**RCAP_rcc03163 (hypothetical protein) in Rhodobacter capsulatus**

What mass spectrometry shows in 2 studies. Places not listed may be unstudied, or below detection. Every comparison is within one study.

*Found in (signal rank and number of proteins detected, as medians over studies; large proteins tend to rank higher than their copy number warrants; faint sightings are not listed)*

* cultured cells | rank 780 of 1300 (2 studies, 360 to 1200)

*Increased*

* nifA1 nifA2 double deletion vs wild type, no molybdate, in Rhodobacter capsulatus cells grown phototrophically in RCV minimal medium with serine: 1.9x (n=3)
* nifA1 nifA2 double deletion vs wild type, with 10 µM molybdate, in Rhodobacter capsulatus cells grown phototrophically in RCV minimal medium with serine: 2.2x (n=3)
* mopA mopB double deletion vs wild type, with 10 µM molybdate, in Rhodobacter capsulatus cells grown phototrophically in RCV minimal medium with serine: 1.5x (n=3)